Title: Protein composition of human blood serum

Serum is the fluid left after blood has been allowed to clot and the clot removed. Clotting converts fibrinogen into insoluble fibrin and activates platelets, so serum differs from plasma mainly in coagulation-related and platelet-released proteins. It was analysed undepleted by an automated shotgun proteomics workflow.

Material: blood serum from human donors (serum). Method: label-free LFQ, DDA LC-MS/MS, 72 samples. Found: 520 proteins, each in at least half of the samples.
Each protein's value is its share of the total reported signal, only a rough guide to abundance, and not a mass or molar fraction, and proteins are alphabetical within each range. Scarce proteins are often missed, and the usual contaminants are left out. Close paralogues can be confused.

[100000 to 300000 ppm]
Albumin (ALB).

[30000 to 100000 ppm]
Alpha-2-macroglobulin (A2M); Apolipoprotein A-I (APOA1); Apolipoprotein B-100 (APOB); Complement C3 (C3); Alpha-1-antitrypsin (SERPINA1); Serotransferrin (TF).

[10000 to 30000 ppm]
Apolipoprotein A-II (APOA2); Complement C4-A (C4A); Ceruloplasmin (CP); Haptoglobin (HP); Hemopexin (HPX); Immunoglobulin heavy constant alpha 1 (IGHA1); Immunoglobulin heavy constant gamma 1 (IGHG1); IGKC.

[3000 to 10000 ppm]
Alpha-1B-glycoprotein (A1BG); Angiotensinogen (AGT); Alpha-2-HS-glycoprotein (AHSG); Apolipoprotein A-IV (APOA4); Apolipoprotein C-I (APOC1); Apolipoprotein C-III (APOC3); Apolipoprotein E (APOE); Complement factor B (CFB); Complement factor H (CFH); Clusterin (CLU); Fibronectin (FN1); Vitamin D-binding protein (GC); Gelsolin (GSN); Hemoglobin subunit alpha (HBA1); Hemoglobin subunit beta (HBB); Immunoglobulin heavy constant gamma 2 (IGHG2); IGHM; Immunoglobulin kappa variable 3-20 (IGKV3-20); Immunoglobulin lambda constant 2 (IGLC2); Immunoglobulin lambda-like polypeptide 5 (IGLL5); Inter-alpha-trypsin inhibitor heavy chain H1 (ITIH1); Inter-alpha-trypsin inhibitor heavy chain H2 (ITIH2); ITIH4 protein (ITIH4); Kininogen-1 (KNG1); Alpha-1-acid glycoprotein 1 (ORM1); Alpha-1-antichymotrypsin (SERPINA3); Plasma protease C1 inhibitor (SERPING1); Transthyretin (TTR).
Vitronectin (VTN).

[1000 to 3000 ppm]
Afamin (AFM); Serum amyloid P-component (APCS); Apolipoprotein C-II (APOC2); Apolipoprotein D (APOD); Beta-2-glycoprotein 1 (APOH); Apolipoprotein L1 (APOL1); Zinc-alpha-2-glycoprotein (AZGP1); C4b-binding protein alpha chain (C4BPA); Complement C5 (C5); Prothrombin (F2); Histidine-rich glycoprotein (HRG); IGHG3; Immunoglobulin heavy constant gamma 4 (IGHG4); Immunoglobulin heavy variable 3-72 (IGHV3-72); Immunoglobulin kappa variable 2D-28 (IGKV2D-28/IGKV2-28); Immunoglobulin kappa variable 4-1 (IGKV4-1); Immunoglobulin lambda variable 3-21 (IGLV3-21); Alpha-1-acid glycoprotein 2 (ORM2); Plasminogen (PLG); Serum paraoxonase/arylesterase 1 (PON1); Pregnancy zone protein (PZP); Serum amyloid A-4 protein (SAA4); Corticosteroid-binding globulin (SERPINA6); Antithrombin-III (SERPINC1); Heparin cofactor 2 (SERPIND1); Alpha-2-antiplasmin (SERPINF2).

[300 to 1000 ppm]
CD166 antigen (ALCAM); Protein AMBP (AMBP); Apolipoprotein M (APOM); Attractin (ATRN); Complement C1q subcomponent subunit B (C1QB); Complement C1q subcomponent subunit C (C1QC); Complement C1r subcomponent (C1R); C1S; Complement C4-B (C4B); Complement component C6 (C6); Complement component C7 (C7); Complement component C8 alpha chain (C8A); Complement component C8 beta chain (C8B); Complement component C9 (C9); Complement factor I (CFI); Coagulation factor XII (F12); Fibrinogen alpha chain (FGA); Haptoglobin-related protein (HPR); Insulin-like growth factor-binding protein complex acid labile subunit (IGFALS).
IGHG1; Immunoglobulin heavy constant mu (IGHM); Immunoglobulin heavy variable 3-74 (IGHV3-74); Immunoglobulin heavy variable 4-59 (IGHV4-59); Immunoglobulin kappa variable 1-5 (IGKV1-5); Immunoglobulin kappa variable 1D-33 (IGKV1D-33); IGKV3-11; Immunoglobulin lambda variable 1-47 (IGLV1-47/IGLV1-44); Inter-alpha-trypsin inhibitor heavy chain H3 (ITIH3); Immunoglobulin J chain (JCHAIN); Plasma kallikrein (KLKB1); Leucine-rich alpha-2-glycoprotein (LRG1); Lumican (LUM); N-acetylmuramoyl-L-alanine amidase (PGLYRP2); Platelet basic protein (PPBP); Vitamin K-dependent protein S (PROS1); Retinol-binding protein 4 (RBP4); Kallistatin (SERPINA4); Thyroxine-binding globulin (SERPINA7).
Pigment epithelium-derived factor (SERPINF1); Sex hormone-binding globulin (SHBG); Teneurin-4 (TENM4).

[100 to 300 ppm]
Actin, cytoplasmic 1 (ACTB/ACTG1); Complement C1q subcomponent subunit A (C1QA); Complement C2 (C2); Complement component C8 gamma chain (C8G); CD5 antigen-like (CD5L); Complement factor H-related protein 1 (CFHR1); Tetranectin (CLEC3B); Beta-Ala-His dipeptidase (CNDP1); Carboxypeptidase B2 (CPB2); Carboxypeptidase N catalytic chain (CPN1); Carboxypeptidase N subunit 2 (CPN2); Coagulation factor V (F5); Fibulin-1 (FBLN1); Ficolin-3 (FCN3); Phosphatidylinositol-glycan-specific phospholipase D (GPLD1); Factor VII-activating protease (HABP2); Heat shock cognate 71 kDa protein (HSPA8); Immunoglobulin heavy constant delta (IGHD); Immunoglobulin heavy variable 2-70D (IGHV2-70D/IGHV2-70); Immunoglobulin heavy variable 3-15 (IGHV3-15); Immunoglobulin heavy variable 3-33 (IGHV3-33); Immunoglobulin heavy variable 5-51 (IGHV5-51); Immunoglobulin kappa constant (IGKC); Immunoglobulin kappa variable 1D-12 (IGKV1D-12); Immunoglobulin kappa variable 2-24 (IGKV2-24/IGKV2D-24); Immunoglobulin kappa variable 2D-29 (IGKV2D-29); Immunoglobulin lambda constant 7 (IGLC7); IGLL5.
Immunoglobulin lambda variable 1-51 (IGLV1-51); Immunoglobulin lambda variable 2-11 (IGLV2-11); Immunoglobulin lambda variable 3-25 (IGLV3-25/IGLV3-27); Immunoglobulin lambda variable 3-9 (IGLV3-9); Immunoglobulin lambda variable 7-46 (IGLV7-46); Immunoglobulin lambda variable 8-61 (IGLV8-61); Interleukin-6 receptor subunit beta (IL6ST); Laminin subunit beta-1 (LAMB1); Galectin-3-binding protein (LGALS3BP); Hepatocyte growth factor receptor (MET); MAX gene-associated protein (MGA); Proteasome activator complex subunit 2 (PSME2); Serum amyloid A-1 protein (SAA1); Thrombospondin-1 (THBS1); Tyrosine-protein kinase receptor Tie-1 (TIE1).

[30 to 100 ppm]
Ig-like domain-containing protein (A0A0G2JRQ6); Alpha-actinin-1 (ACTN1); Adenosine deaminase 2 (ADA2); Adiponectin (ADIPOQ); Aminopeptidase N (ANPEP); Apolipoprotein C-IV (APOC4); Apolipoprotein F (APOF); Beta-2-microglobulin (B2M); Cholinesterase (BCHE); Biotinidase (BTD); Complement C1r subcomponent-like protein (C1RL).
C4b-binding protein beta chain (C4BPB); Carbonic anhydrase 1 (CA1); Cadherin-5 (CDH5); Complement factor D (CFD); Contactin-3 (CNTN3); C-reactive protein (CRP); Cathepsin D (CTSD); Desmoplakin (DSP); Extracellular matrix protein 1 (ECM1); Coagulation factor X (F10); Coagulation factor XIII B chain (F13B).
Coagulation factor IX (F9); Fetuin-B (FETUB); Platelet glycoprotein Ib alpha chain (GP1BA); Glutathione peroxidase 3 (GPX3); GDH/6PGL endoplasmic bifunctional protein (H6PD); Hemoglobin subunit delta (HBD); Hepatocyte growth factor activator serine protease (HGFAC); Endoplasmin (HSP90B1); Basement membrane-specific heparan sulfate proteoglycan core protein (HSPG2); Intercellular adhesion molecule 2 (ICAM2); Insulin-like growth factor-binding protein 3 (IGFBP3).
Immunoglobulin heavy variable 1-18 (IGHV1-18); Immunoglobulin heavy variable 1-69 (IGHV1-69); Immunoglobulin heavy variable 3-48 (IGHV3-48); Immunoglobulin heavy variable 3-49 (IGHV3-49); Immunoglobulin heavy variable 4-39 (IGHV4-39); Immunoglobulin kappa variable 1-39 (IGKV1-39); Immunoglobulin kappa variable 2-30 (IGKV2-30); Immunoglobulin kappa variable 3-15 (IGKV3-15); Immunoglobulin lambda variable 2-18 (IGLV2-18); Immunoglobulin lambda variable 3-19 (IGLV3-19); Immunoglobulin lambda variable 4-69 (IGLV4-69).
Immunoglobulin lambda variable 5-39 (IGLV5-39/IGLV5-45); Immunoglobulin lambda variable 6-57 (IGLV6-57); Lipopolysaccharide-binding protein (LBP); Phosphatidylcholine-sterol acyltransferase (LCAT); Apolipoprotein(a) (LPA); Prolow-density lipoprotein receptor-related protein 1 (LRP1); Latent-transforming growth factor beta-binding protein 1 (LTBP1); Mannosyl-oligosaccharide 1,2-alpha-mannosidase IA (MAN1A1); Neogenin (NEO1); Nidogen-1 (NID1); Phospholipid transfer protein (PLTP).
Serum paraoxonase/lactonase 3 (PON3); Proteoglycan 4 (PRG4); Vitamin K-dependent protein C (PROC); Sulfhydryl oxidase 1 (QSOX1); Selenoprotein P (SELENOP); Semaphorin-7A (SEMA7A); Protein Z-dependent protease inhibitor (SERPINA10); SPARC-like protein 1 (SPARCL1); Kunitz-type protease inhibitor 1 (SPINT1); Type 2 lactosamine alpha-2,3-sialyltransferase (ST3GAL6); Transaldolase (TALDO1).
Transforming growth factor-beta-induced protein ig-h3 (TGFBI); Tenascin-X (TNXB); Trehalase (TREH); Vascular cell adhesion protein 1 (VCAM1); Vinculin (VCL); von Willebrand factor (VWF).

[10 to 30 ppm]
Actin, alpha cardiac muscle 1 (ACTC1/ACTA1/ACTG2); Delta-aminolevulinic acid dehydratase (ALAD); Fructose-bisphosphate aldolase A (ALDOA); Angiopoietin-related protein 3 (ANGPTL3); Adipocyte plasma membrane-associated protein (APMAP); N-acetyllactosaminide beta-1,3-N-acetylglucosaminyltransferase 2 (B3GNT2); Bleomycin hydrolase (BLMH); Flavin reductase (NADPH) (BLVRB); Calreticulin (CALR); Catalase (CAT); CD109 antigen (CD109); Monocyte differentiation antigen CD14 (CD14); Cadherin-2 (CDH2); Cholesteryl ester transfer protein (CETP); Neural cell adhesion molecule L1-like protein (CHL1); Collagen alpha-3(VI) chain (COL6A3); Cartilage acidic protein 1 (CRTAC1); Cystatin-C (CST3); Dopamine beta-hydroxylase (DBH); Dipeptidyl peptidase 4 (DPP4); Alpha-enolase (ENO1); Coagulation factor XI (F11).
Coagulation factor XIII A chain (F13A1); IgGFc-binding protein (FCGBP); Ficolin-2 (FCN2); Fibroblast growth factor receptor 1 (FGFR1); Filamin-A (FLNA); Gamma-glutamylcyclotransferase (GGCT); Growth hormone receptor (GHR); Hemicentin-2 (HMCN2); Endoplasmic reticulum chaperone BiP (HSPA5); Hydrocephalus-inducing protein homolog (HYDIN); Intercellular adhesion molecule 3 (ICAM3); Immunoglobulin superfamily DCC subclass member 4 (IGDCC4); Cation-independent mannose-6-phosphate receptor (IGF2R); Immunoglobulin heavy constant gamma 3 (IGHG3); Immunoglobulin heavy variable 1-24 (IGHV1-24); Immunoglobulin heavy variable 2-70 (IGHV2-70); Immunoglobulin heavy variable 3-30 (IGHV3-30); Immunoglobulin heavy variable 3-7 (IGHV3-7); Immunoglobulin kappa variable 6-21 (IGKV6-21); Immunoglobulin lambda variable 9-49 (IGLV9-49); Integrin beta-2 (ITGB2); Involucrin (IVL).
Plastin-2 (LCP1); Lysozyme C (LYZ); Mannan-binding lectin serine protease 1 (MASP1); Mannan-binding lectin serine protease 2 (MASP2); Mannose-binding protein C (MBL2); Moesin (MSN); Hepatocyte growth factor-like protein (MST1); Myosin-9 (MYH9); Alpha-N-acetylglucosaminidase (NAGLU); Neural cell adhesion molecule 1 (NCAM1); Neuropilin-1 (NRP1); Prenylcysteine oxidase 1 (PCYOX1); Peptidase inhibitor 16 (PI16); Pyruvate kinase PKM (PKM); Proline-rich acidic protein 1 (PRAP1); Peroxiredoxin-2 (PRDX2); Bone marrow proteoglycan (PRG2); Vitamin K-dependent protein Z (PROZ); Prostaglandin-H2 D-isomerase (PTGDS); Reticulocalbin-1 (RCN1); Reticulon-4 receptor-like 2 (RTN4RL2); Protein S100-A8 (S100A8).
Protein S100-A9 (S100A9); L-selectin (SELL); Plasma serine protease inhibitor (SERPINA5); SH3 domain-binding glutamic acid-rich-like protein 3 (SH3BGRL3); Serine protease inhibitor Kazal-type 5 (SPINK5); Transketolase (TKT); Talin-1 (TLN1); Tenascin (TNC).

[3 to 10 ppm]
Target of Nesh-SH3 (ABI3BP); Angiotensin-converting enzyme (ACE); A disintegrin and metalloproteinase with thrombospondin motifs 13 (ADAMTS13); Fructose-bisphosphate aldolase B (ALDOB); Alpha-amylase 1 (AMY1A); Amyloid-beta precursor protein (APP); ATP synthase F(1) complex subunit alpha, mitochondrial (ATP5F1A); Carbonic anhydrase 2 (CA2); Voltage-dependent calcium channel subunit alpha-2/delta-1 (CACNA2D1); Cathelicidin antimicrobial peptide (CAMP); Scavenger receptor cysteine-rich type 1 protein M130 (CD163); CD44 antigen (CD44); Cadherin-1 (CDH1); Cadherin-13 (CDH13); Liver carboxylesterase 1 (CES1); Complement factor H-related protein 3 (CFHR3); Cofilin-1 (CFL1); Properdin (CFP); Chromogranin-A (CHGA); Secretogranin-1 (CHGB); Creatine kinase M-type (CKM); Contactin-1 (CNTN1); Contactin-4 (CNTN4); Collagen alpha-1(III) chain (COL3A1).
Collagen alpha-1(VI) chain (COL6A1); Cartilage oligomeric matrix protein (COMP); Coactosin-like protein (COTL1); Macrophage colony-stimulating factor 1 receptor (CSF1R); Chondroitin sulfate proteoglycan 4 (CSPG4); Elongation factor 1-alpha 1 (EEF1A1/EEF1A1P5/EEF1A2); Elongation factor 2 (EEF2); Epidermal growth factor receptor (EGFR); EH domain-containing protein 3 (EHD3); Glutamyl aminopeptidase (ENPEP); Autotaxin (ENPP2); Endoplasmic reticulum aminopeptidase 1 (ERAP1); Protein FAM3C (FAM3C); Low affinity immunoglobulin gamma Fc region receptor III-B (FCGR3B); Fermitin family homolog 3 (FERMT3); Fibrinogen-like protein 1 (FGL1); Vascular endothelial growth factor receptor 3 (FLT4); Ferritin light chain (FTL); Tissue alpha-L-fucosidase (FUCA1); Glyceraldehyde-3-phosphate dehydrogenase (GAPDH); Gamma-glutamyl hydrolase (GGH); Glucose-6-phosphate isomerase (GPI); Glutathione reductase, mitochondrial (GSR); Protein HEG homolog 1 (HEG1).
Beta-hexosaminidase subunit alpha (HEXA); Hemicentin-1 (HMCN1); Heat shock protein HSP 90-beta (HSP90AB1); Heat shock 70 kDa protein 1A (HSPA1A/HSPA1B); Hypoxia up-regulated protein 1 (HYOU1); Iduronate 2-sulfatase (IDS); Insulin-like growth factor-binding protein 6 (IGFBP6); Immunoglobulin heavy variable 2-26 (IGHV2-26); Immunoglobulin lambda-like polypeptide 1 (IGLL1); Phosphatidylinositol 3,4,5-trisphosphate 5-phosphatase 1 (INPP5D); Junction plakoglobin (JUP); Neural cell adhesion molecule L1 (L1CAM); Laminin subunit alpha-2 (LAMA2); Lysosome-associated membrane glycoprotein 2 (LAMP2); L-lactate dehydrogenase B chain (LDHB); Limbic system-associated membrane protein (LSAMP); Lactotransferrin (LTF); Lymphatic vessel endothelial hyaluronic acid receptor 1 (LYVE1); Alpha-mannosidase 2 (MAN2A1); Cell surface glycoprotein MUC18 (MCAM); Malate dehydrogenase, cytoplasmic (MDH1); 72 kDa type IV collagenase (MMP2); Myosin-7 (MYH7/MYH6); Neural cell adhesion molecule 2 (NCAM2).
Nebulin (NEB); Nucleoside diphosphate kinase B (NME2); Neuropilin-2 (NRP2); NSFL1 cofactor p47 (NSFL1C); Neurotrimin (NTM); Nucleobindin-1 (NUCB1); Protein disulfide-isomerase (P4HB); Peptidyl-glycine alpha-amidating monooxygenase (PAM); Proprotein convertase subtilisin/kexin type 9 (PCSK9); Protein disulfide-isomerase A3 (PDIA3); Protein disulfide-isomerase A4 (PDIA4); Platelet endothelial cell adhesion molecule (PECAM1); Xaa-Pro dipeptidase (PEPD); Profilin-1 (PFN1); Fibrocystin-L (PKHD1L1); Plectin (PLEC); Plexin domain-containing protein 2 (PLXDC2); Plexin-B1 (PLXNB1); N-fatty-acyl-amino acid synthase/hydrolase PM20D1 (PM20D1); Peptidyl-prolyl cis-trans isomerase A (PPIA); Lysosomal Pro-X carboxypeptidase (PRCP); Glucosidase 2 subunit beta (PRKCSH); Receptor-type tyrosine-protein phosphatase F (PTPRF); Receptor-type tyrosine-protein phosphatase S (PTPRS).
Methanethiol oxidase (SELENBP1); Semaphorin-4D (SEMA4D); Serpin A11 (SERPINA11); Amino acid transporter heavy chain SLC3A2 (SLC3A2); Extracellular superoxide dismutase [Cu-Zn] (SOD3); SPARC (SPARC); Secreted phosphoprotein 24 (SPP2); Soluble scavenger receptor cysteine-rich domain-containing protein SSC5D (SSC5D); Transgelin-2 (TAGLN2); Transmembrane protein 40 (TMEM40); Thymosin beta-10 (TMSB10); Triosephosphate isomerase (TPI1); Tropomyosin alpha-1 chain (TPM1); Tubulin beta chain (TUBB/TUBB2B); Polyubiquitin-C (UBC/UBB/RPS27A/…); Vasorin (VASN); Versican core protein (VCAN); Pantetheinase (VNN1); 14-3-3 protein epsilon (YWHAE).

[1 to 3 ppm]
Adhesion G protein-coupled receptor F5 (ADGRF5); Annexin A2 (ANXA2/ANXA2P2); Amine oxidase [copper-containing] 3 (AOC3); Caldesmon (CALD1); Calmodulin (CALM1); Complement factor H-related protein 5 (CFHR5); Chitinase-3-like protein 1 (CHI3L1); Collagen alpha-2(I) chain (COL1A2); Macrophage colony-stimulating factor 1 (CSF1); Di-N-acetylchitobiase (CTBS); Lysosomal protective protein (CTSA); Cathepsin Z (CTSZ); EGF-containing fibulin-like extracellular matrix protein 1 (EFEMP1); Endoplasmic reticulum aminopeptidase 2 (ERAP2); Exostosin-2 (EXT2).
Exostosin-like 2 (EXTL2); Extracellular serine/threonine protein kinase FAM20C (FAM20C); Prolyl endopeptidase FAP (FAP); Filamin-C (FLNC); Polypeptide N-acetylgalactosaminyltransferase 2 (GALNT2); Neutral alpha-glucosidase AB (GANAB); Rab GDP dissociation inhibitor beta (GDI2); Gliomedin (GLDN); Golgi membrane protein 1 (GOLM1); Aspartate aminotransferase, cytoplasmic (GOT1); Glycerol-3-phosphate dehydrogenase [NAD(+)], cytoplasmic (GPD1); Glutathione S-transferase P (GSTP1); Beta-hexosaminidase subunit beta (HEXB); Heat shock protein HSP 90-alpha (HSP90AA1); 60 kDa heat shock protein, mitochondrial (HSPD1).
Interleukin-1 receptor accessory protein (IL1RAP); Integrin beta-1 (ITGB1); Mast/stem cell growth factor receptor Kit (KIT); Laminin subunit gamma-1 (LAMC1); L-lactate dehydrogenase A chain (LDHA); Leukocyte immunoglobulin-like receptor subfamily A member 3 (LILRA3); Leukotriene A-4 hydrolase (LTA4H); Beta-mannosidase (MANBA); Multiple epidermal growth factor-like domains protein 8 (MEGF8); Multiple inositol polyphosphate phosphatase 1 (MINPP1); Macrophage mannose receptor 1 (MRC1); Myosin-1 (MYH1/MYH4); Myocilin (MYOC); Neuronal cell adhesion molecule (NRCAM); Noelin (OLFM1).
Procollagen C-endopeptidase enhancer 1 (PCOLCE); PDZ and LIM domain protein 1 (PDLIM1); Phosphatidylethanolamine-binding protein 4 (PEBP4); Phosphoglycerate mutase 1 (PGAM1); Phosphoglycerate kinase 1 (PGK1); Plexin-B2 (PLXNB2); Purine nucleoside phosphorylase (PNP); Periostin (POSTN); Peroxiredoxin-1 (PRDX1); Peroxiredoxin-6 (PRDX6); Endothelial protein C receptor (PROCR); Receptor-type tyrosine-protein phosphatase eta (PTPRJ); Receptor-type tyrosine-protein phosphatase mu (PTPRM); Receptor-type tyrosine-protein phosphatase zeta (PTPRZ1); Leukocyte elastase inhibitor (SERPINB1).
Protein SET (SET); Solute carrier family 38 member 10 (SLC38A10); Cyclic GMP-AMP phosphodiesterase SMPDL3A (SMPDL3A); Superoxide dismutase [Cu-Zn] (SOD1); Transferrin receptor protein 1 (TFRC); Thrombospondin-4 (THBS4); Tropomyosin alpha-3 chain (TPM3); Tubulin alpha-1B chain (TUBA1B/TUBA1A); UTP--glucose-1-phosphate uridylyltransferase (UGP2); Vimentin (VIM); Tryptophan--tRNA ligase, cytoplasmic (WARS1); 14-3-3 protein zeta/delta (YWHAZ).

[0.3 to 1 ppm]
Aminoacylase-1 (ACY1); Annexin A1 (ANXA1); UDP-GlcNAc:betaGal beta-1,3-N-acetylglucosaminyltransferase 8 (B3GNT8); Brain acid soluble protein 1 (BASP1); Basal cell adhesion molecule (BCAM); ADP-ribosyl cyclase/cyclic ADP-ribose hydrolase 2 (BST1); Cadherin-6 (CDH6); Cocaine esterase (CES2); Collagen alpha-1(XII) chain (COL12A1); Collagen alpha-1(XVIII) chain (COL18A1); Cathepsin B (CTSB); Coagulation factor VII (F7); Fibrillin-1 (FBN1); Rab GDP dissociation inhibitor alpha (GDI1); Glutathione S-transferase omega-1 (GSTO1); 4-hydroxyphenylpyruvate dioxygenase (HPD); Intercellular adhesion molecule 1 (ICAM1); Interleukin-1 receptor type 2 (IL1R2).
Alpha-mannosidase 2x (MAN2A2); Out at first protein homolog (OAF); Parkinson disease protein 7 (PARK7); Platelet-derived growth factor receptor beta (PDGFRB); ATP-dependent 6-phosphofructokinase, liver type (PFKL); Prosaposin (PSAP); Receptor-type tyrosine-protein phosphatase gamma (PTPRG); Poliovirus receptor (PVR); P-selectin (SELP); Semaphorin-4B (SEMA4B); Osteopontin (SPP1); Trans-Golgi network integral membrane protein 2 (TGOLN2).

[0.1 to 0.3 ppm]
Arginase-1 (ARG1); CD99 antigen (CD99); BTB/POZ domain-containing protein KCTD12 (KCTD12).

Albumin, apolipoprotein A-I, alpha-1-antitrypsin, complement C3, alpha-2-macroglobulin and transferrin lead the list, much as in plasma. The fibrinogen chains do not appear among the most abundant proteins, consistent with their consumption into the clot.